Lpcat1 Lysophosphatidylcholine acyltransferase 1 in Rattus norvegicus

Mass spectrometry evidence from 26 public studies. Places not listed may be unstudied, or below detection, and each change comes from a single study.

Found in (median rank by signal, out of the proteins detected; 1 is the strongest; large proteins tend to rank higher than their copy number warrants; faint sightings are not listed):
- blood  no. 420 of 1400 (1 study)
- lung  no. 1600 of 5100 (3 studies, 1200 to 1700)
- INS-1E cells  no. 2700 of 10000 (1 study)
- INS-1 832/13 cells  no. 1700 of 3200 (1 study)
- cortical neurons  no. 2100 of 4700 (1 study)
- cultured neuronal cells  no. 2500 of 6300 (1 study)
- spinal cord  no. 2700 of 6900 (2 studies, 2200 to 3200)
- NR8383 cells  no. 3200 of 6000 (1 study)
- hippocampus  no. 3800 of 8500 (2 studies, 3500 to 4200)
- INS-1 cells  no. 3200 of 4600 (1 study)
- heart primordium  no. 4100 of 7200 (1 study)
- glomerulus  no. 3900 of 6200 (1 study)
- bone marrow mesenchymal stromal cells  no. 4300 of 7300 (1 study)
- brain  no. 3900 of 5700 (2 studies, 2100 to 5700)
- cardiomyocytes  no. 3800 of 5500 (1 study)
- frontal cortex  no. 4400 of 6700 (1 study)
- neurointermediate lobe of pituitary  no. 4800 of 7300 (2 studies, 4600 to 5000)
- primitive heart tube  no. 4900 of 7100 (1 study)

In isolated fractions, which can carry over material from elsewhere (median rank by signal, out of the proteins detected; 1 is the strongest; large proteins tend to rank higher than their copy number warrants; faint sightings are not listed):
- INS-1E cells, membranes  no. 1100 of 9300 (1 study)

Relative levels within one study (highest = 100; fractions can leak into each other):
- lung 100, testis 5
- fractions of INS-1E cells: membranes 100, whole 32, nucleus 17

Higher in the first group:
- angiotumoroid (tumor cells plus microvascular fragments) vs microvascular fragment spheroid [angiotumoroids of primary rat breast tumor cells co-cultured with adipose-derived microvascular fragments in low-attachment culture vs spheroids of rat adipose-derived microvascular fragments grown in low-attachment culture]: 2.2-fold (n=4)

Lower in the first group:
- thapsigargin 200 nM (16 h) vs untreated [rat INS-1E insulinoma cells]: 1.6-fold (n=2)
- thapsigargin 200 nM (24 h) vs untreated [rat INS-1E insulinoma cells]: 1.9-fold (n=2)
- 3 days of differentiation vs undifferentiated myoblasts [membrane-enriched fraction of rat L6 myoblast cell line differentiated into myotubes]: 1.4-fold (n=3)
- 7-day myotubes vs undifferentiated myoblasts [membrane-enriched fraction of rat L6 myoblast cell line differentiated into myotubes]: 1.8-fold (n=3)

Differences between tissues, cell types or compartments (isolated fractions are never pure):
- membrane fraction vs total lysate [Rattus norvegicus INS-1E cells]: 2.5-fold higher (n=3)
- nucleus vs total lysate [Rattus norvegicus INS-1E cells]: 2-fold lower (n=3)